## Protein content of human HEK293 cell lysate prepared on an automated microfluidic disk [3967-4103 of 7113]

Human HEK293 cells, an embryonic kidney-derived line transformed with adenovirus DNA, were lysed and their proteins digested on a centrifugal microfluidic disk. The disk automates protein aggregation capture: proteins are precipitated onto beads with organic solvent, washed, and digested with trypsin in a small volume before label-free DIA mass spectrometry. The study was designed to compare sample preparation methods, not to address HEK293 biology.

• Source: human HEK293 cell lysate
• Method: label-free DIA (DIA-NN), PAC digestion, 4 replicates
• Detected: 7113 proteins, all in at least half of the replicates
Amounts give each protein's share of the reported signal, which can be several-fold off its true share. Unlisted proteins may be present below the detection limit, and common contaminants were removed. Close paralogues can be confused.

3967. Pleckstrin homology domain-containing family A member 5 (PLEKHA5) | 22 ppm
3968. Tyrosine-protein phosphatase non-receptor type 23 (PTPN23) | 22 ppm
3969. Ubiquinol-cytochrome c reductase complex assembly factor 6 (UQCC6) | 22 ppm
3970. Multiple inositol polyphosphate phosphatase 1 (MINPP1) | 22 ppm
3971. Nonsense-mediated mRNA decay factor SMG9 (SMG9) | 22 ppm
3972. Transmembrane protein 106B (TMEM106B) | 22 ppm
3973. Pumilio homolog 2 (PUM2) | 22 ppm
3974. Large ribosomal subunit protein bL35m (MRPL35) | 22 ppm
3975. TIMELESS-interacting protein (TIPIN) | 22 ppm
3976. Ragulator complex protein LAMTOR5 (LAMTOR5) | 22 ppm
3977. Zinc finger CCCH domain-containing protein 7B (ZC3H7B) | 22 ppm
3978. WD repeat-containing protein 44 (WDR44) | 22 ppm
3979. Nuclear receptor corepressor 1 (NCOR1) | 22 ppm
3980. tRNA-splicing endonuclease subunit Sen15 (TSEN15) | 22 ppm
3981. Protein sel-1 homolog 1 (SEL1L) | 22 ppm
3982. Probable U3 small nucleolar RNA-associated protein 11 (UTP11) | 22 ppm
3983. Iron-sulfur cluster assembly 2 homolog, mitochondrial (ISCA2) | 22 ppm
3984. Histone-lysine N-methyltransferase NSD2 (NSD2) | 22 ppm
3985. Polypeptide N-acetylgalactosaminyltransferase 1 (GALNT1) | 22 ppm
3986. Melanoma inhibitory activity protein 2 (MIA2) | 22 ppm
3987. Rho guanine nucleotide exchange factor 7 (ARHGEF7) | 22 ppm
3988. Mis18-binding protein 1 (MIS18BP1) | 22 ppm
3989. U7 snRNA-associated Sm-like protein LSm11 (LSM11) | 22 ppm
3990. Mothers against decapentaplegic homolog 4 (SMAD4) | 22 ppm
3991. Centriole and centriolar satellite protein OFD1 (OFD1) | 22 ppm
3992. Short transient receptor potential channel 4-associated protein (TRPC4AP) | 22 ppm
3993. Phosphatidate cytidylyltransferase, mitochondrial (TAMM41) | 22 ppm
3994. [F-actin]-monooxygenase MICAL3 (MICAL3) | 22 ppm
3995. Upstream stimulatory factor 2 (USF2) | 22 ppm
3996. 2-amino-3-ketobutyrate coenzyme A ligase, mitochondrial (GCAT) | 22 ppm
3997. Nurim (NRM) | 22 ppm
3998. GRB2-associated and regulator of MAPK protein 1 (GAREM1) | 22 ppm
3999. ORC ubiquitin ligase 1 (OBI1) | 22 ppm
4000. Zinc finger protein 830 (ZNF830) | 22 ppm
4001. Mediator of RNA polymerase II transcription subunit 23 (MED23) | 22 ppm
4002. Cdc42 effector protein 4 (CDC42EP4) | 22 ppm
4003. Integrin alpha-5 (ITGA5) | 22 ppm
4004. Y+L amino acid transporter 2 (SLC7A6) | 22 ppm
4005. Katanin p60 ATPase-containing subunit A1 (KATNA1) | 22 ppm
4006. Ensconsin (MAP7) | 22 ppm
4007. Tetratricopeptide repeat protein 28 (TTC28) | 22 ppm
4008. Mediator of RNA polymerase II transcription subunit 22 (MED22) | 22 ppm
4009. NAD kinase 2, mitochondrial (NADK2) | 22 ppm
4010. F-box only protein 7 (FBXO7) | 22 ppm
4011. GTP-binding protein 10 (GTPBP10) | 22 ppm
4012. Ras-responsive element-binding protein 1 (RREB1) | 22 ppm
4013. Ribosome assembly protein METTL17, mitochondrial (METTL17) | 22 ppm
4014. Ubiquitin-related modifier 1 (URM1) | 22 ppm
4015. Tetratricopeptide repeat protein 38 (TTC38) | 22 ppm
4016. Polyamine-transporting ATPase 13A3 (ATP13A3) | 22 ppm
4017. Sharpin (SHARPIN) | 22 ppm
4018. tRNA N(3)-cytidine methyltransferase METTL2B (METTL2B) | 22 ppm
4019. Trafficking protein particle complex subunit 8 (TRAPPC8) | 22 ppm
4020. Kinesin-like protein KIF3B (KIF3B) | 22 ppm
4021. Ribosome-releasing factor 2, mitochondrial (GFM2) | 22 ppm
4022. RNA-binding protein 7 (RBM7) | 22 ppm
4023. Inactive hydroxysteroid dehydrogenase-like protein 1 (HSDL1) | 22 ppm
4024. PRKR-interacting protein 1 (PRKRIP1) | 22 ppm
4025. UPF0415 protein C7orf25 (C7orf25) | 22 ppm
4026. Ski oncogene (SKI) | 22 ppm
4027. Presenilin-2 (PSEN2) | 22 ppm
4028. BLOC-1-related complex subunit 6 (BORCS6) | 22 ppm
4029. Golgin subfamily A member 4 (GOLGA4) | 22 ppm
4030. Diphosphoinositol polyphosphate phosphohydrolase 2 (NUDT4) | 22 ppm
4031. Large ribosomal subunit protein uL3m (MRPL3) | 22 ppm
4032. Putative RNA-binding protein 15B (RBM15B) | 22 ppm
4033. Calcineurin B homologous protein 1 (CHP1) | 22 ppm
4034. Solute carrier family 12 member 6 (SLC12A6) | 22 ppm
4035. Intraflagellar transport protein 20 homolog (IFT20) | 22 ppm
4036. NOP protein chaperone 1 (NOPCHAP1) | 22 ppm
4037. Serine/threonine-protein kinase 25 (STK25) | 22 ppm
4038. Protein MAK16 homolog (MAK16) | 22 ppm
4039. Speckle targeted PIP5K1A-regulated poly(A) polymerase (TUT1) | 22 ppm
4040. Kinesin-like protein KIF3A (KIF3A) | 22 ppm
4041. Neuron navigator 1 (NAV1) | 22 ppm
4042. RING finger protein unkempt homolog (UNK) | 22 ppm
4043. Arf-GAP with Rho-GAP domain, ANK repeat and PH domain-containing protein 1 (ARAP1) | 22 ppm
4044. Cytochrome b-245 light chain (CYBA) | 22 ppm
4045. MAP kinase-activated protein kinase 3 (MAPKAPK3) | 22 ppm
4046. Zinc finger CCCH domain-containing protein 8 (ZC3H8) | 22 ppm
4047. tRNA endonuclease ANKZF1 (ANKZF1) | 22 ppm
4048. Zinc finger protein 512B (ZNF512B) | 22 ppm
4049. ATP-dependent RNA helicase DDX55 (DDX55) | 22 ppm
4050. Acid ceramidase (ASAH1) | 22 ppm
4051. Eukaryotic translation initiation factor 4E type 2 (EIF4E2) | 22 ppm
4052. Iron-sulfur cluster transfer protein NUBPL (NUBPL) | 22 ppm
4053. tRNA-specific adenosine deaminase 1 (ADAT1) | 22 ppm
4054. Syntaxin-18 (STX18) | 22 ppm
4055. C-myc promoter-binding protein (DENND4A) | 22 ppm
4056. ORM1-like protein 1 (ORMDL1) | 22 ppm
4057. Lysine-specific demethylase 2A (KDM2A) | 22 ppm
4058. Cullin-4A (CUL4A) | 22 ppm
4059. Decreased expression in renal and prostate cancer protein (DERPC) | 22 ppm
4060. Cytochrome c oxidase assembly factor 1 homolog (COA1) | 22 ppm
4061. Transcription intermediary factor 1-alpha (TRIM24) | 22 ppm
4062. Nucleus accumbens-associated protein 1 (NACC1) | 22 ppm
4063. Zinc finger protein 516 (ZNF516) | 22 ppm
4064. Shootin-1 (SHTN1) | 22 ppm
4065. Tyrosine-protein kinase Yes (YES1) | 22 ppm
4066. GPI-anchor transamidase component PIGT (PIGT) | 22 ppm
4067. Zinc finger protein 593 (ZNF593) | 22 ppm
4068. IQ motif and SEC7 domain-containing protein 1 (IQSEC1) | 22 ppm
4069. Glycine cleavage system H protein, mitochondrial (GCSH) | 22 ppm
4070. Zinc finger protein 281 (ZNF281) | 22 ppm
4071. Vam6/Vps39-like protein (VPS39) | 22 ppm
4072. Beta-arrestin-2 (ARRB2) | 22 ppm
4073. Signal recognition particle receptor subunit alpha (SRPRA) | 22 ppm
4074. Tonsoku-like protein (TONSL) | 22 ppm
4075. Glycogen synthase kinase-3 alpha (GSK3A) | 22 ppm
4076. Zinc finger protein 787 (ZNF787) | 22 ppm
4077. Centrin-3 (CETN3) | 21 ppm
4078. CCR4-NOT transcription complex subunit 10 (CNOT10) | 21 ppm
4079. Mitochondrial fission 1 protein (FIS1) | 21 ppm
4080. Leukocyte receptor cluster member 1 (LENG1) | 21 ppm
4081. Protoporphyrinogen oxidase (PPOX) | 21 ppm
4082. RecQ-mediated genome instability protein 2 (RMI2) | 21 ppm
4083. Mediator of RNA polymerase II transcription subunit 20 (MED20) | 21 ppm
4084. ATPase family AAA domain-containing protein 2 (ATAD2) | 21 ppm
4085. Protein virilizer homolog (VIRMA) | 21 ppm
4086. Origin recognition complex subunit 3 (ORC3) | 21 ppm
4087. Glutamyl-tRNA(Gln) amidotransferase subunit B, mitochondrial (GATB) | 21 ppm
4088. PHD finger protein 3 (PHF3) | 21 ppm
4089. Ras-related GTP-binding protein C (RRAGC) | 21 ppm
4090. Hydroxymethylglutaryl-CoA lyase, mitochondrial (HMGCL) | 21 ppm
4091. TOM1-like protein 1 (TOM1L1) | 21 ppm
4092. Histone-lysine N-methyltransferase 2B (KMT2B) | 21 ppm
4093. NHL repeat-containing protein 3 (NHLRC3) | 21 ppm
4094. E3 ubiquitin-protein ligase MARCHF5 (MARCHF5) | 21 ppm
4095. Keratin, type II cytoskeletal 8 (KRT8) | 21 ppm
4096. Serine/threonine-protein kinase A-Raf (ARAF) | 21 ppm
4097. Centrosome-associated protein CEP250 (CEP250) | 21 ppm
4098. Gigaxonin (GAN) | 21 ppm
4099. Sororin (CDCA5) | 21 ppm
4100. Pericentriolar material 1 protein (PCM1) | 21 ppm
4101. Centrosomal protein of 131 kDa (CEP131) | 21 ppm
4102. Myocardin-related transcription factor B (MRTFB) | 21 ppm
4103. High mobility group protein 20A (HMG20A) | 21 ppm